## Equus caballus NID2 – Nidogen 2

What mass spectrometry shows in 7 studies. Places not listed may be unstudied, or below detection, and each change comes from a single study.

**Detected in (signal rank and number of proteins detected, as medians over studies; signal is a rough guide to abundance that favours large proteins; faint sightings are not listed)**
• superficial digital flexor tendon	no. 170 of 4600 (1 study)
• deep digital flexor tendon	no. 180 of 3900 (1 study)
• common digital extensor tendon	no. 270 of 3800 (1 study)
• articular cartilage	no. 340 of 3000 (1 study)
• dental pulp	no. 420 of 880 (1 study)
• left ventricle	no. 1100 of 3600 (2 studies, 810 to 1400)
• left atrium	no. 1000 of 3100 (3 studies, 900 to 1900)
• right atrium	no. 1300 of 3900 (2 studies, 760 to 1900)
• right ventricle	no. 1600 of 4600 (1 study)

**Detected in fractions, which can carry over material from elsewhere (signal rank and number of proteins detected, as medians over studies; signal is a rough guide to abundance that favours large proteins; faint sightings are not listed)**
• myofibroblasts, culture medium	no. 130 of 610 (1 study)
• co-culture, culture medium	no. 130 of 600 (1 study)

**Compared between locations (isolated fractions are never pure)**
• Equus caballus | deep digital flexor tendon vs common digital extensor tendon | 1.6-fold higher (n=19)
• Equus caballus | superficial digital flexor tendon vs common digital extensor tendon | 1.7-fold higher (n=19)